Title: Skt (Sickle tail protein) in Mus musculus [A2AQ25]

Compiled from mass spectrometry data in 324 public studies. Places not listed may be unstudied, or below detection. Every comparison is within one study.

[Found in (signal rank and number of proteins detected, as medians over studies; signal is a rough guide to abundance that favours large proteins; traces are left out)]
colon epithelium (Mus musculus with Citrobacter rodentium); #270 of 6300 (1 study)
MH22a cells; #280 of 6300 (1 study)
glomeruli; #640 of 9700 (1 study)
glomerular endothelial cells; #450 of 4000 (1 study)
prefrontal cortex; #660 of 5100 (3 studies, 650 to 910)
colon epithelial cells; #810 of 5800 (4 studies, 200 to 1800)
diaphragm; #840 of 6100 (1 study)
cochlea; #500 of 1500 (1 study)
kidney glomerulus; #1300 of 8800 (1 study)
large intestine; #1200 of 7300 (1 study)
fetal liver HSPCs; #840 of 3800 (1 study)
nucleus pulposus; #910 of 4300 (1 study)
cortical thymic epithelial cells; #820 of 2900 (1 study)
colon (Mus musculus with Citrobacter rodentium); #1000 of 4700 (1 study)
lens fiber cells; #740 of 2400 (1 study)
olfactory bulb; #1000 of 3600 (1 study)
intestinal crypts; #1100 of 3800 (2 studies, 1000 to 1100)
proximal colon; #1400 of 5900 (1 study)
distal colon; #1400 of 6000 (1 study)
cerebral cortex; #1300 of 4800 (12 studies, middle half 970 to 1600)
subcutaneous white adipose tissue; #1600 of 7100 (2 studies, 1400 to 1700)
Hepa 1-6 cells; #1700 of 7800 (1 study)
ileum; #1500 of 6100 (1 study)
striatum; #1400 of 4700 (5 studies, 510 to 2400)
hepatoma cells; #1900 of 8600 (1 study)
heart left ventricle; #1500 of 5100 (2 studies, 1000 to 2000)
cortex; #1800 of 6700 (1 study)
gonadal adipose tissue; #1700 of 6400 (1 study)
dentate gyrus; #1400 of 3800 (2 studies, 1000 to 1700)
intestine; #1900 of 7600 (3 studies, 1400 to 3400)
intestinal epithelial cells; #1900 of 7300 (1 study)
embryonic stem cells; #1600 of 5100 (22 studies, middle half 1300 to 1900)
primary neurons; #2200 of 9200 (1 study)
podocytes; #1700 of 5500 (2 studies, 1400 to 2000)
lung; #1800 of 6300 (15 studies, middle half 1100 to 2100)
brain; #1500 of 4400 (34 studies, middle half 950 to 2000)
epididymal white adipose tissue; #1800 of 6100 (2 studies, 1600 to 2000)
hippocampus; #1600 of 4400 (27 studies, middle half 1200 to 1900)
lens; #1400 of 3100 (2 studies, 1300 to 1500)
muscle-tendon junction; #1500 of 3400 (1 study)
soleus muscle; #1800 of 4800 (5 studies, 1500 to 3100)
thoracic aorta; #2300 of 7900 (1 study)
glomerulus; #1800 of 5100 (4 studies, 1400 to 2200)
frontal cortex; #1700 of 4200 (1 study)
forebrain; #2300 of 7600 (1 study)
CGR8 cells; #2000 of 6000 (1 study)
medial prefrontal cortex; #1300 of 2400 (1 study)
skeletal muscle; #1600 of 3700 (6 studies, 1100 to 4900)
cardiomyocytes; #2000 of 5800 (2 studies, 950 to 3100)
cecum; #1700 of 4200 (1 study)
heart; #1800 of 4500 (16 studies, middle half 1200 to 2500)
spinal cord; #1900 of 5300 (2 studies, 1800 to 2000)
motor cortex; #1300 of 2100 (1 study)
embryonic fibroblasts; #2300 of 6700 (5 studies, 1800 to 5300)
gastruloids; #2000 of 5000 (1 study)
submandibular gland; #1700 of 3900 (1 study)
cultured hippocampal neurons; #1900 of 4400 (1 study)
embryo; #2200 of 5700 (1 study)
colon; #2300 of 6100 (6 studies, 1700 to 3900)
embryo head; #2500 of 7400 (1 study)
cerebellum; #2200 of 5500 (5 studies, 750 to 4600)
embryonic cerebral cortex; #2400 of 6200 (2 studies, 1900 to 2800)
neocortex; #2200 of 5100 (1 study)
sublingual gland; #1900 of 3900 (1 study)
visceral adipose tissue; #2500 of 6300 (2 studies, 2200 to 2800)
kidney; #2400 of 5900 (9 studies, middle half 2000 to 3600)
subcutaneous adipose tissue; #2600 of 6200 (2 studies, 2500 to 2600)
iKras PDAC cells; #2300 of 5100 (1 study)
stomach; #2900 of 7700 (3 studies, 1500 to 3500)
pancreas; #2800 of 7400 (2 studies, 2700 to 2900)
pancreatic islets; #2600 of 5900 (5 studies, 390 to 3100)
adipose tissue; #2700 of 6500 (1 study)
blastocyst; #2200 of 4400 (3 studies, 2100 to 2600)
small intestine epithelium; #2200 of 4200 (2 studies, 1900 to 2500)
small intestine; #2700 of 6000 (2 studies, 900 to 4400)
rectus femoris muscle; #1800 of 2700 (1 study)
head; #2600 of 5800 (1 study)
left ventricle; #2400 of 4800 (5 studies, 1500 to 3400)
AML12 cells; #2700 of 5600 (2 studies, 2000 to 3400)
pancreatic cancer cells; #3000 of 7100 (1 study)
brown adipose tissue; #2400 of 4600 (9 studies, middle half 1400 to 2700)
right ventricle; #2500 of 4900 (3 studies, 2100 to 3500)
mIMCD3 cells; #2600 of 5400 (1 study)
Paneth cells (Mus musculus with Salmonella enterica); #2500 of 4600 (1 study)
hippocampal graft (Homo sapiens with Mus musculus); #3200 of 7600 (1 study)
Paneth cells; #2500 of 4600 (1 study)
paw skin; #3100 of 6900 (2 studies, 2600 to 3600)
spleen; #3100 of 7000 (4 studies, 1800 to 4100)
quadriceps muscle; #2600 of 4700 (2 studies, 2300 to 2900)
hypothalamus; #3100 of 6200 (4 studies, 1900 to 3700)
liver; #3100 of 6400 (23 studies, middle half 2300 to 3900)
mixed forebrain culture; #2300 of 3300 (1 study)
intestinal organoids; #2900 of 5300 (2 studies, 2300 to 3500)
lung adenocarcinoma cells; #3000 of 5500 (1 study)
hepatocytes; #3400 of 7100 (2 studies, 3300 to 3600)
brain endothelial cells; #3400 of 6400 (2 studies, 3200 to 3600)
LM3 cells; #3300 of 5800 (1 study)
gastric epithelial cells; #2900 of 4400 (1 study)
pancreatic epithelial cells; #3200 of 5400 (1 study)
spermatocytes; #3700 of 7000 (1 study)
pancreatic cancer organoids; #3200 of 5100 (1 study)
dorsal root ganglion; #4300 of 8800 (2 studies, 4200 to 4400)
gonadal white adipocytes; #4300 of 7600 (1 study)
pluripotent stem cells; #4100 of 7000 (1 study)
hippocampal neurons; #4200 of 7300 (2 studies, 4200 to 4300)
jejunum; #3700 of 5400 (3 studies, 2400 to 3700)
thymus; #4500 of 7900 (2 studies, 4300 to 4700)
sciatic nerve; #4200 of 7000 (3 studies, 3500 to 4700)
ovary; #4200 of 6900 (2 studies, 4100 to 4300)
forearm bone; #4100 of 6400 (1 study)
round spermatids; #4300 of 7000 (1 study)
liver sinusoidal endothelial cells; #4200 of 6500 (1 study)
MIN6 cells; #4800 of 8300 (1 study)
kidney tubules; #4200 of 6100 (2 studies, 3900 to 4500)
testis; #4900 of 8400 (3 studies, 2900 to 5800)
mast cells; #4400 of 6600 (1 study)
C2C12 cells; #4900 of 7200 (1 study)
spermatogonia; #5000 of 7300 (1 study)

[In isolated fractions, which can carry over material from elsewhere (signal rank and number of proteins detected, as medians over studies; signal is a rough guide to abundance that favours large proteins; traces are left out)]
brain, membranes; #360 of 3900 (3 studies, 300 to 910)
brain, synaptoneurosomes; #410 of 4300 (1 study)
epiblast stem cells, chromatin; #400 of 4000 (1 study)
hippocampus, synaptic membranes; #390 of 2900 (1 study)
cerebral cortex, synaptic fraction; #300 of 1700 (1 study)
cerebral cortex, synaptosomes; #540 of 4800 (1 study)
prefrontal cortex, synaptic membranes; #440 of 3100 (1 study)
hippocampus, synaptosomes; #580 of 4900 (2 studies, 550 to 600)
embryonic stem cells, mitotic chromosomes; #480 of 3100 (1 study)
hippocampus, autophagic vesicles; #380 of 1800 (1 study)
forebrain, integral membranes; #420 of 1900 (1 study)
iKras PDAC cells, RNA-bound proteins (OOPS interface); #530 of 2200 (1 study)
cerebral cortex, synaptoneurosomes; #560 of 2300 (1 study)
spinal cord, insoluble fraction; #730 of 3800 (1 study)
striatum, synaptic membranes; #620 of 2700 (2 studies, 610 to 620)
hippocampus, FACS-sorted mossy fiber synaptosomes; #690 of 2400 (1 study)
synaptosomes; #770 of 3000 (1 study)
stem cells, chromatin; #1000 of 4600 (1 study)
brain, mitochondria; #900 of 3100 (1 study)
embryonic stem cells, chromatin; #950 of 3300 (2 studies, 930 to 970)
early differentiated embryonic stem cells, chromatin; #1200 of 4200 (1 study)
embryonic stem cells, nucleus; #1900 of 6700 (1 study)
lung, nuclear extract; #2000 of 7400 (1 study)

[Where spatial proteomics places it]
actin-binding proteins; cortical neurons

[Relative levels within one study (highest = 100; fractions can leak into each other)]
brain 100, liver 45, kidney 45
blastocyst 100, late 2-cell embryo 53, 4-cell embryo 51, MII oocytes 48, down to 8-cell embryo 28
cerebral cortex 100, hippocampus 63, cerebellum 19
brain 100, kidney 47, liver 41
brain 100, small intestine 49, lung 49, heart 45, down to spleen 20
paw skin 100, dorsal spinal cord 78, sciatic nerve 58, dorsal root ganglion 43
fractions of neural stem cells: nucleus 100, cytosol 43, whole 37
fractions of 4T1 cells: motile vesicles 100, small extracellular vesicles 76, blebbisomes 63, large extracellular vesicles 50, down to 2800 g pellet 34

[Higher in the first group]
blastocyst vs full-grown oocyte [blastocysts from C57BL/6J female x PWK/PhJ male mice, cultured in vitro from 8-cell embryos vs full-grown oocytes of C57BL/6J female mice]: 3.1× (n=2)
4 weeks vs 1 week of age [brain of C57BL/6J mice]: 4.8× (n=9)
DSS colitis day 80 vs healthy [decellularized extracellular matrix of colon from mice]: 1.5× (n=5)
24 h of epiblast-like cell induction vs untreated [mouse embryonic stem cells (E14TG2a) differentiated towards epiblast-like cells]: 1.5× (n=4)
Elp3 knockout vs control, both DMSO [mouse EPP2 pancreatic cancer cells with doxycycline-induced Cas9]: 1.7× (n=5)
Ctu1 knockout vs control, both with 50 nM rapamycin [mouse EPP2 pancreatic cancer cells with doxycycline-induced Cas9]: 1.7× (n=5)
Elp3 knockout vs control, both with 50 nM rapamycin [mouse EPP2 pancreatic cancer cells with doxycycline-induced Cas9]: 1.9× (n=5)
50 nM rapamycin (40 h) vs DMSO in Ctu1 knockout cells [mouse EPP2 pancreatic cancer cells with doxycycline-induced Cas9]: 1.6× (n=5)
50 nM rapamycin (40 h) vs DMSO in Elp3 knockout cells [mouse EPP2 pancreatic cancer cells with doxycycline-induced Cas9]: 1.6× (n=5)
high-fat diet-induced obesity vs chow-fed control [inguinal white adipose tissue of adult male C57BL/6J mice]: 1.8× (n=5)
K6W-Ub transgenic vs wild type, at postnatal day 1 [whole lenses of postnatal day 1 C57BL/6J mice]: 1.3× (n=3)
MC38 liver metastases vs intact liver [decellularized and ECM-enriched liver of C57BL/6 mice]: 13× (n=4)
hepatocyte Tsc1 knockout with RagA GTP vs wild type [livers of adult female mice after 24 h fasting]: 1.7× (n=4)
32 °C vs 37 °C, both in 350 mOsm/l medium [quiescent primary lung fibroblasts from mice, grown to confluence in culture]: 1.4× (n=2)
APP NL-G-F knock-in vs wild type, 12 months old [CD11b-positive microglia isolated from cerebrum of mice]: quantified only in APP-KI 12 mo (n=3)
Mov10l1 conditional knockout vs littermate control [testes of adult mice]: 2.4× (n=5)
NHWD870 (4 mg/kg, 3 weeks) vs untreated [testis of six-week-old male C57 mice]: 1.5× (n=3)

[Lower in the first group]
8-cell embryo vs 4-cell embryo [mouse oocytes and preimplantation embryos]: 1.8× (n=3)
T-cadherin siRNA vs control siRNA [C2C12 mouse myotubes]: 1.6× (n=4)
Acly shRNA knockdown vs control [mouse C3H10T1/2 cells]: 2.4× (n=3)
CYLD-deficient vs wild-type, day 4 of reprogramming [mouse embryonic fibroblasts and early iPSC colonies during reprogramming with Yamanaka factors]: 1.7× (n=3)
72 h vs 0 h [mouse embryonic stem cell-derived gastruloids]: 2.7× (n=3)
96 h vs 0 h [mouse embryonic stem cell-derived gastruloids]: 2.4× (n=3)
120 h vs 0 h [mouse embryonic stem cell-derived gastruloids]: 2.8× (n=3)
medium from Atg7 knockout adipocytes vs medium from wild type adipocytes, both on high-fat diet [medium conditioned for 24 h by gonadal white adipose tissue adipocytes from high-fat-diet-fed mice]: 3× (n=4)
heterozygous Chchd10 mutant knock-in vs wild type [heart tissue of mice]: 1.9× (n=4)
6-AN/Cys@ZIF-8 (24 h) vs untreated [mouse Hepa1-6 hepatoma cells]: 1.5× (n=4)
Foxn1 overexpression vs GFP control, both in normoxia [cultured mouse keratinocytes co-cultured with dermal fibroblasts]: 1.7×
4 weeks vs 1 week of age [kidney of C57BL/6J mice]: 2.5× (n=10)
IL-4 and IL-33 vs untreated [cultured primary mouse mast cells]: 1.8× (n=4)
IgE, IL-4 and IL-33 vs untreated [cultured primary mouse mast cells]: 1.6× (n=4)
osmotic stress (sucrose 450 mosm/L, 24 h) vs control medium, both Bpgm knockdown [mouse embryonic fibroblast (MEF) cells]: 2× (n=5)
Ndufs4 knockout vs non-targeting control [allograft tumors of mouse melanoma cells grown in C57BL/6 mice]: 2× (n=4)
4F mini-oocytes (day 21) vs in vivo fully grown oocytes [oocyte-like cells (mini-oocytes) induced in culture from mouse embryonic stem cells vs fully grown oocytes collected from ovaries of mice]: quantified only in In vivo oocytes (n=3)
E15.5 vs E14 [neocortex lysate of CD-1 mice]: 2.6× (n=3)
Mfn2 knockout vs control, at 8 weeks [YFP-high sorted Purkinje neurons of mice]: 2.1× (n=3)
glutamatergic neuron-specific Fbxo7 knockout vs wild type [synaptic membrane fraction from striatum of mice]: 2× (n=3)

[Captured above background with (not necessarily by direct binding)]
anti-gephyrin antibody 3B11 pull-down vs control IgG pull-down [pull-downs with anti-gephyrin or control binders from cortex and hippocampus lysates of adult C57BL/6J mice vs pull-downs with control IgG from cortex and hippocampus lysates of adult C57BL/6J mice]: quantified only in 3B11 antibody (n=3, technical repeats)
anti-gephyrin DARPin-hFc 27G2 pull-down vs control DARPin E3_5-hFc pull-down [pull-downs with anti-gephyrin or control binders from cortex and hippocampus lysates of adult C57BL/6J mice]: quantified only in DARPin 27G2 (n=3, technical repeats)
3xHA-E2F6 pull-down vs control pull-down [anti-HA pull-downs from nuclear extracts of mouse E14TG2a embryonic stem cells]: 3.6× (n=5)
TRF2 ChIP vs IgG ChIP [ChIP pull-downs of crosslinked chromatin from mouse R1E embryonic stem cells]: 23× (n=4)
GR ChIP vs IgG ChIP, low-fat diet [anti-GR chromatin pull-downs from liver of mice on a low-fat diet vs anti-IgG chromatin pull-downs from liver of mice on a low-fat diet]: quantified only in LF GR (n=3)
GR ChIP vs IgG ChIP, high-fat diet [anti-GR chromatin pull-downs from liver of mice on a high-fat diet vs anti-IgG chromatin pull-downs from liver of mice on a high-fat diet]: quantified only in HF GR (n=3)
TRF2 ChIP vs IgG ChIP [ChIP pull-downs of crosslinked chromatin from mouse liver]: 12× (n=4)
BMAL1 pull-down vs IgG control, ZT4 [chromatin immunoprecipitates from formaldehyde-crosslinked lung of C57BL/6N mice]: 4.3× (n=3)
BMAL1 pull-down vs IgG control, ZT7 [chromatin immunoprecipitates from formaldehyde-crosslinked lung of C57BL/6N mice]: 5.3× (n=3)
BIN1 isoform 1-TurboID vs cytosolic TurboID proximity labeling [streptavidin pull-downs of TurboID-biotinylated proteins from mouse N2a neuroblastoma cells stably expressing TurboID, labelled with 50 µM biotin for 30 min]: 2.1× (n=3)
PSD-targeted TurboID vs no TurboID [streptavidin pull-downs from somatosensory cortex of Sim1-Cre mice (layer 5 PT neurons)]: 4× (n=2)
neurofascin-155-TurboID proximity labelling vs no-TurboID control [streptavidin pull-downs from sternocleidomastoid muscle of biotin-injected mice]: quantified only in Nfasc-TurboID (n=2)
KLF5 antibody pull-down vs IgG control [anti-KLF5 and control IgG immunoprecipitations from mouse trophoblast stem cells]: 8.9× (n=3)

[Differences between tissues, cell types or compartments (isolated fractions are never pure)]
MoVes vs large EVs [extracellular vesicles from mouse 4T1 breast cancer cells]: 1.7× higher (n=3)
isolated brain endothelial cells vs full brain tissue [Mus musculus]: 2× lower (n=4)
cerebellum vs hippocampus, males [Mus musculus synaptic membranes]: 4× lower (n=4)
distal vs proximal colon epithelium [Mus musculus]: 2.2× lower (n=4)
dorsal spinal cord vs dorsal root ganglia [Mus musculus]: 1.8× higher (n=6)
BFP-positive vs reporter-negative cells [FACS-sorted cells from mouse embryonic stem cell-derived gastruloids]: 10× higher (n=3)
RFP-positive vs reporter-negative cells [FACS-sorted cells from mouse embryonic stem cell-derived gastruloids]: 7.6× higher (n=3)
kidney vs brain [Mus musculus]: 2.3× lower (n=2)
kidney vs brain [Mus musculus]: 2.2× lower (n=2)
Lgr5-high cells vs Lgr5-low cells [Mus musculus]: 1.8× higher (n=12)
liver vs brain [Mus musculus]: 2.2× lower (n=2)
liver vs brain [Mus musculus]: 2.5× lower (n=2)
lung vs liver, ZT7 [Mus musculus nuclear extract]: 1.5× higher (n=3)
lung vs liver, ZT10 [Mus musculus nuclear extract]: 3.3× higher (n=3)
mesangial cells vs endothelial cells [Mus musculus]: 24× lower (n=5)
nucleus vs whole cell input [mouse neural stem cells]: 2.7× higher (n=4)
nucleus vs cytosol [mouse neural stem cells]: 2.3× higher (n=4)
podocytes vs endothelial cells [Mus musculus]: 4.7× lower (n=5)
tendon vs central muscle [soleus muscle of mice, dissected into parts]: 3.2× lower (n=4)
tendon vs muscle-tendon junction [soleus muscle of mice, dissected into parts]: 2.8× lower (n=4)

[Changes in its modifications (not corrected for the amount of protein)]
S1550 phosphorylation (A2AQ25): 4OHT induction of cRAF-ErT2 (2 h) vs non-induced, both with DMSO [Erk1-knockout, Erk2-null mouse embryonic stem cells expressing analogue-sensitive Erk2 Q103A and inducible cRAF-ErT2]: 9.7× higher (n=3)
S1550 phosphorylation (A2AQ25): 1-NM-PP1 vs DMSO pretreatment, both with 4OHT induction [Erk1-knockout, Erk2-null mouse embryonic stem cells expressing analogue-sensitive Erk2 Q103A and inducible cRAF-ErT2]: 4.9× lower (n=3)
S1550 phosphorylation (A2AQ25): norepinephrine (30 min) vs untreated [isolated pancreatic islets of mice]: 1.6× lower (n=3)
S1551 phosphorylation (A2AQ25): 4OHT induction of cRAF-ErT2 (2 h) vs non-induced, both with DMSO [Erk1-knockout, Erk2-null mouse embryonic stem cells expressing analogue-sensitive Erk2 Q103A and inducible cRAF-ErT2]: 3.5× higher (n=3)
S1557 phosphorylation (A2AQ25): 4OHT induction of cRAF-ErT2 (2 h) vs non-induced, both with DMSO [Erk1-knockout, Erk2-null mouse embryonic stem cells expressing analogue-sensitive Erk2 Q103A and inducible cRAF-ErT2]: 5× higher (n=3)
S1557 phosphorylation (A2AQ25): 1-NM-PP1 vs DMSO pretreatment, both with 4OHT induction [Erk1-knockout, Erk2-null mouse embryonic stem cells expressing analogue-sensitive Erk2 Q103A and inducible cRAF-ErT2]: 2.3× lower (n=3)
S1570 phosphorylation (A2AQ25): Fgfr2 lacking exon 18 fused to Bicc1 vs full-length Fgfr2 fused to Bicc1 [mouse NMuMG mammary epithelial cells stably expressing the indicated construct]: 1.6× higher (n=3)
S1686 phosphorylation (A2AQ25): etoposide (0.5 µM, 4 h) vs untreated [mouse embryonic stem cells grown in SILAC medium]: 1.8× lower (n=2)
S1686 phosphorylation (A2AQ25): 4OHT induction of cRAF-ErT2 (2 h) vs non-induced, both with DMSO [Erk1-knockout, Erk2-null mouse embryonic stem cells expressing analogue-sensitive Erk2 Q103A and inducible cRAF-ErT2]: 1.8× higher (n=3)
S1686 phosphorylation (A2AQ25): 1-NM-PP1 vs DMSO pretreatment, both with 4OHT induction [Erk1-knockout, Erk2-null mouse embryonic stem cells expressing analogue-sensitive Erk2 Q103A and inducible cRAF-ErT2]: 1.7× lower (n=3)
S1796 phosphorylation (A2AQ25): Fgfr2 lacking exon 18 overexpression vs GFP [mouse NMuMG mammary epithelial cells stably expressing the indicated construct]: 1.9× higher (n=4)
S1796 phosphorylation (A2AQ25): Fgfr2 lacking exon 18 vs full-length Fgfr2 [mouse NMuMG mammary epithelial cells stably expressing the indicated construct]: 1.6× higher (n=4)
S1808 phosphorylation (A2AQ25): etoposide (0.5 µM, 4 h) vs untreated [mouse embryonic stem cells grown in SILAC medium]: 2× lower (n=2)
S1808 phosphorylation (A2AQ25): Fgfr2 lacking exon 18 overexpression vs GFP [mouse NMuMG mammary epithelial cells stably expressing the indicated construct]: 2.4× higher (n=4)
S1808 phosphorylation (A2AQ25): Fgfr2 lacking exon 18 vs full-length Fgfr2 [mouse NMuMG mammary epithelial cells stably expressing the indicated construct]: 1.8× higher (n=4)
S1808 phosphorylation (A2AQ25): Fgfr2 lacking exon 18 fused to Bicc1 vs full-length Fgfr2 fused to Bicc1 [mouse NMuMG mammary epithelial cells stably expressing the indicated construct]: 1.8× higher (n=3)
S1843 phosphorylation (A2AQ25): Fgfr2 lacking exon 18 overexpression vs GFP [mouse NMuMG mammary epithelial cells stably expressing the indicated construct]: 2.1× higher (n=4)
S1843 phosphorylation (A2AQ25): Fgfr2 lacking exon 18 fused to Bicc1 vs full-length Fgfr2 fused to Bicc1 [mouse NMuMG mammary epithelial cells stably expressing the indicated construct]: 1.6× higher (n=3)
S1868 phosphorylation (A2AQ25): 72 h of epiblast-like cell induction vs untreated [mouse embryonic stem cells (E14TG2a) differentiated towards epiblast-like cells]: 4.5× lower (n=4)
S313 phosphorylation (A2AQ25): 1 h of epiblast-like cell induction vs untreated [mouse embryonic stem cells (E14TG2a) differentiated towards epiblast-like cells]: 2.9× higher (n=4)
S313 phosphorylation (A2AQ25): 24 h of epiblast-like cell induction vs untreated [mouse embryonic stem cells (E14TG2a) differentiated towards epiblast-like cells]: 3.7× higher (n=4)
S326 phosphorylation (A2AQ25): 1 h of epiblast-like cell induction vs untreated [mouse embryonic stem cells (E14TG2a) differentiated towards epiblast-like cells]: 2.9× higher (n=4)
S326 phosphorylation (A2AQ25): 24 h of epiblast-like cell induction vs untreated [mouse embryonic stem cells (E14TG2a) differentiated towards epiblast-like cells]: 3.6× higher (n=4)
S474 phosphorylation (A2AQ25): 24 h of epiblast-like cell induction vs untreated [mouse embryonic stem cells (E14TG2a) differentiated towards epiblast-like cells]: 4.5× higher (n=4)
S869 phosphorylation (A2AQ25): TrkC D240A;D242A knock-in vs wild type [cortex of 4-6 week-old mice]: 1.4× lower (n=4)
T470 phosphorylation (A2AQ25): 24 h of epiblast-like cell induction vs untreated [mouse embryonic stem cells (E14TG2a) differentiated towards epiblast-like cells]: 5× higher (n=4)
Y1350 phosphotyrosine (A2AQ25): Fgfr2 lacking exon 18 vs full-length Fgfr2 [mouse NMuMG mammary epithelial cells stably expressing the indicated construct]: 2.2× lower (n=3)
Y244 phosphorylation (A2AQ25): cisplatin (5 µM, 4 h) vs untreated [mouse embryonic stem cells grown in SILAC medium]: 2.2× lower (n=6)
Y244 phosphorylation (A2AQ25): etoposide (0.5 µM, 4 h) vs untreated [mouse embryonic stem cells grown in SILAC medium]: 2.4× lower (n=2)
Y397 phosphotyrosine (A2AQ25): Fgfr2 lacking exon 18 vs full-length Fgfr2 [mouse NMuMG mammary epithelial cells stably expressing the indicated construct]: 2.1× lower (n=3)